## Ten1, CST complex subunit TEN1 in Mus musculus

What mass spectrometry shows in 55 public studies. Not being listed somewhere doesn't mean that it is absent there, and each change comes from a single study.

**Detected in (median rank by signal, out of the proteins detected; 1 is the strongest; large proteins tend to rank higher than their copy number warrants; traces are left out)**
forearm bone	#1800 of 6400 (1 study)
pelvis	#1700 of 6100 (1 study)
hepatoma cells	#2500 of 8600 (1 study)
femur	#2200 of 6200 (1 study)
calvaria	#2100 of 4600 (1 study)
small cell lung cancer cells	#2700 of 5700 (1 study)
ovary	#3300 of 7900 (1 study)
cardiac outflow tract	#3000 of 6200 (1 study)
mIMCD3 cells	#2900 of 5400 (1 study)
hematopoietic progenitor cells	#3200 of 6600 (1 study)
spleen	#3700 of 8200 (2 studies, 3600 to 3800)
CD4+ T cells	#3200 of 5900 (2 studies, 2500 to 3900)
thymus	#3800 of 7900 (2 studies, 3600 to 4000)
microglia	#3500 of 6300 (3 studies, 3000 to 4300)
γδT17 cells	#3400 of 6100 (1 study)
lung adenocarcinoma cells	#3300 of 5500 (1 study)
hippocampal neurons	#4000 of 8000 (1 study)
embryonic fibroblasts	#3800 of 6900 (5 studies, 2900 to 5600)
primary myoblasts	#3500 of 6000 (1 study)
testis	#4200 of 7800 (2 studies, 2900 to 5400)
CD8 T cells	#4100 of 6900 (4 studies, 2600 to 5000)
kidney	#4300 of 7500 (2 studies, 3800 to 4900)
pancreatic epithelial cells	#3600 of 5400 (1 study)
cortical neurons	#4000 of 6200 (2 studies, 3700 to 4300)
embryonic stem cells	#4500 of 7200 (3 studies, 3300 to 4600)
astrocytes	#4300 of 6400 (2 studies, 3600 to 5000)
round spermatids	#4500 of 7000 (1 study)
small intestine	#4500 of 6900 (1 study)
T cells	#4800 of 7400 (1 study)
anterior presomitic mesoderm	#4900 of 7500 (1 study)
somites	#4900 of 7500 (1 study)
pancreatic cancer cells	#4800 of 7100 (1 study)
spermatogonia	#5000 of 7300 (1 study)
posterior presomitic mesoderm	#5200 of 7800 (1 study)
Hepa 1-6 cells	#5200 of 7800 (1 study)

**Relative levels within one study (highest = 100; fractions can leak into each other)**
fractions of neural stem cells: cytosol 100, whole 66, nucleus 44

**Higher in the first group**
primary B cells from mouse lymph nodes; activated vs naive: quantified only in Activated control (n=3)
immortalized mouse embryonic fibroblasts; Clpp knockout plus Lonp1 knockdown vs control: quantified only in CLPP KO + LONP1 KD (n=3)
immortalized mouse embryonic fibroblasts; Lonp1 siRNA knockdown vs non-targeting siRNA, both in Clpp knockout cells: quantified only in CLPP KO + LONP1 KD (n=3)
primary hepatocytes isolated from mouse liver, cultured; Lrrc58 siRNA B vs scramble siRNA: 1.3x (n=5)
cultured primary mouse mast cells; IgE and IL-33 vs untreated: 1.6x (n=4)
cultured primary mouse mast cells; IL-4 and IL-33 vs untreated: 1.6x (n=4)
cultured primary mouse mast cells; IgE, IL-4 and IL-33 vs untreated: 1.7x (n=4)
mouse MH22a hepatoma cells; tirapazamine-resistant subline (kept in 5 µM tirapazamine) vs parental line: 1.4x (n=3)

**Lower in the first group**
brain of C57BL/6J mice; 4 weeks vs 1 week of age: 2.4x (n=9)
mouse EPP2 pancreatic cancer cells with doxycycline-induced Cas9; Elp3 knockout vs control, both with 50 nM rapamycin: 2x (n=5)
kidney of C57BL/6J mice; 4 weeks vs 1 week of age: 2.1x (n=10)
neocortex lysate of CD-1 mice; P0 vs E17: 2.3x (n=3)
subcutaneous white adipose tissue of male C57BL/6J mice; cold (5 °C) vs thermoneutral (30 °C), 3 weeks: 1.6x (n=5)

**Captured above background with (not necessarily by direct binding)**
biotinylated proteins captured from hippocampal CA1 pyramidal neurons of mice; Homer1 intrabody-TurboID vs control TurboID: quantified only in Homer1-TurboID (n=4)

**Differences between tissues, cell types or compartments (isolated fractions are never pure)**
mouse neural stem cells; nucleus vs cytosol: 2.1x lower (n=4)